Title: Zinc replenishment and the esophageal epithelium metabolome in tumour-bearing rats

Zinc deficiency combined with the carcinogen N-nitrosomethylbenzylamine induces esophageal squamous cell carcinoma in rats. Tumour-bearing zinc-deficient males either remained on the zinc-deficient diet with deionized water, or were switched to a zinc-sufficient diet with zinc gluconate added to their drinking water, for 33 days. Esophageal epithelium was then profiled by gas chromatography time-of-flight mass spectrometry.

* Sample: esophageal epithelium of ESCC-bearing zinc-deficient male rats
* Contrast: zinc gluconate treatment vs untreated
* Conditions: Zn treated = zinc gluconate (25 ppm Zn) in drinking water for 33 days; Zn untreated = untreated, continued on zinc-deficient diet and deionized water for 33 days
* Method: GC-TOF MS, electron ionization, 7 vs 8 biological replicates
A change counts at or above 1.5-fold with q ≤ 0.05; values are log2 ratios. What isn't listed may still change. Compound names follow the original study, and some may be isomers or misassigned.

Of 171 compounds compared, 2 were higher and 3 lower in “Zn treated” than in “Zn untreated”.

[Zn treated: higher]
molecule	log2 fold change	same direction in
Guanosine	+1.6	7/7
Fructose	+0.9	7/7

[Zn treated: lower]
metabolite	log2 fold change	same direction in
Thymine	-1.7	7/7
p-Tolyl glucuronide	-1.2	7/7
Pseudouridine	-1.2	7/7

A handful of metabolites pass the test. Guanosine and fructose rise, while the pyrimidine base thymine, p-tolyl glucuronide and the modified nucleoside pseudouridine fall; lower pseudouridine is consistent with lower RNA turnover. Zinc treatment also lowered tumour incidence, so part of the difference may reflect less carcinoma tissue in the treated epithelium rather than a direct metabolic effect of zinc.